Macaca fascicularis A0A2K5TPD0 (EF-hand domain-containing protein)

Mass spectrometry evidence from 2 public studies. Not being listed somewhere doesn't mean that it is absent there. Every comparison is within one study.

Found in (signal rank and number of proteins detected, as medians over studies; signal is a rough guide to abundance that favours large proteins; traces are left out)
- spinal cord	rank 810 of 5200 (1 study)
- cerebral cortex	rank 1500 of 5300 (1 study)

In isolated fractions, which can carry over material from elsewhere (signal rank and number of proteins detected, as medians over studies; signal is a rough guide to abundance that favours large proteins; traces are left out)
- cerebral cortex, synaptosomes	rank 620 of 7900 (1 study)